Leiomodin-2 (Lmod2) in Rattus norvegicus [A1A5Q0]

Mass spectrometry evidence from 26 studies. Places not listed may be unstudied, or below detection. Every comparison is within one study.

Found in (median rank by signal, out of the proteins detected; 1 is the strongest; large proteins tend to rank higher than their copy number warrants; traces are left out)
* heart [#780 of 4000 (11 studies, middle half 720 to 1000)]
* heart ventricle [#690 of 2100 (1 study)]
* atrial cardiomyocytes [#1100 of 4400 (1 study)]
* cardiomyocytes [#970 of 3500 (4 studies, 360 to 1200)]
* heart left ventricle [#1200 of 3300 (4 studies, 960 to 1400)]
* primitive heart tube [#2200 of 7100 (1 study)]
* cardiomyocyte-neuron co-culture [#1600 of 2500 (1 study)]
* right ventricle [#2000 of 3200 (2 studies, 520 to 3400)]
* left atrium [#3200 of 5600 (1 study)]
* right atrium [#3500 of 5700 (1 study)]

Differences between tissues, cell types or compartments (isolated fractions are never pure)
* cardiac fibroblasts vs cardiomyocytes [Rattus norvegicus]: 5.6-fold lower (n=3)
* left atrium vs left ventricle [heart tissue of rats]: 2.1-fold higher (n=3)

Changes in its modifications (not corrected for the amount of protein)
* S192 phosphorylation (A1A5Q0): DNP vs untreated [differentiated rat L6 myotubes]: 6.8-fold lower (n=4)
* S192 phosphorylation (A1A5Q0): aripiprazole vs untreated [differentiated rat L6 myotubes]: 2.1-fold lower (n=4)
* S394 phosphorylation (A1A5Q0): DNP vs untreated [differentiated rat L6 myotubes]: 13-fold lower (n=4)
* S394 phosphorylation (A1A5Q0): aripiprazole vs untreated [differentiated rat L6 myotubes]: 3.1-fold lower (n=4)
* S398 phosphorylation (A1A5Q0): DNP vs untreated [differentiated rat L6 myotubes]: 21-fold lower (n=4)
* S398 phosphorylation (A1A5Q0): aripiprazole vs untreated [differentiated rat L6 myotubes]: 3-fold lower (n=4)
* S54 phosphorylation (A1A5Q0): hyperosmotic stress vs untreated [differentiated rat L6 myotubes]: 4.7-fold higher (n=3)
* T390 phosphorylation (A1A5Q0): DNP vs untreated [differentiated rat L6 myotubes]: 10-fold lower (n=4)
* T390 phosphorylation (A1A5Q0): aripiprazole vs untreated [differentiated rat L6 myotubes]: 3.7-fold lower (n=4)
* T59 phosphorylation (A1A5Q0): hyperosmotic stress vs untreated [differentiated rat L6 myotubes]: 4.2-fold higher (n=3)